SAUSA300_0590 – FMN-dependent NADPH-azoreductase, Staphylococcus aureus

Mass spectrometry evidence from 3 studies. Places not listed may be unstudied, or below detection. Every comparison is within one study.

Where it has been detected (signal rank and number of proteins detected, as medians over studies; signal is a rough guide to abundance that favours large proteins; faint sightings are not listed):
- cultured cells | no. 830 of 1900 (3 studies, 730 to 950)

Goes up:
- cells of Staphylococcus aureus USA300 LAC grown in TSB; 6 h vs 3 h of growth: 1.6× (n=4)
- cells of Staphylococcus aureus USA300 LAC grown in TSB; 16 h vs 3 h of growth: 1.6× (n=4)